Bacillus subtilis Argininosuccinate synthase (argG)

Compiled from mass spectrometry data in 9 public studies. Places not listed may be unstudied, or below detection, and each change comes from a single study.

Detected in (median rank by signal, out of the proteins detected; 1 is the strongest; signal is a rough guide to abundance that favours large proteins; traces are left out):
  pellicle biofilm	no. 87 of 2500 (1 study)
  cultured cells	no. 540 of 1600 (5 studies, 130 to 1100)
  spores	no. 990 of 1800 (1 study)

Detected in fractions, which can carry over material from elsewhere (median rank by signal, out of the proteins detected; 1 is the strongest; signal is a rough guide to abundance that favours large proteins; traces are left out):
  cultured cells, cytosol	no. 110 of 1100 (1 study)

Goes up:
  transition phase vs late exponential phase, wild type — Bacillus subtilis 168 cells grown in LB — 19-fold (n=4)
  ymcA deletion vs wild type, late exponential phase — Bacillus subtilis 168 cells grown in LB — 2.6-fold (n=4)

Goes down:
  3% ethanol (60 min) vs untreated, in rsbRA/rsbS stop-codon strain — Bacillus subtilis PY79 cells with stop codons in rsbRA and rsbS and deletion of other stressosome components — 2.6-fold (n=3)
  60 min at 54 °C vs before heat shock, wild type — Bacillus subtilis cultures grown in LB medium at 37 °C — 2.2-fold (n=3)
  60 min at 54 °C vs before heat shock, ymcA deletion — Bacillus subtilis cultures grown in LB medium at 37 °C — 2.1-fold (n=3)
  transition phase vs late exponential phase, (p)ppGpp0 mutant — Bacillus subtilis 168 cells grown in LB — 1.5-fold (n=4)
  20 h vs 8 h of biofilm growth — pellicle biofilm of Bacillus subtilis NCIB 3610 — 2.3-fold (n=3)
  32 h vs 8 h of biofilm growth — pellicle biofilm of Bacillus subtilis NCIB 3610 — 2.5-fold (n=3)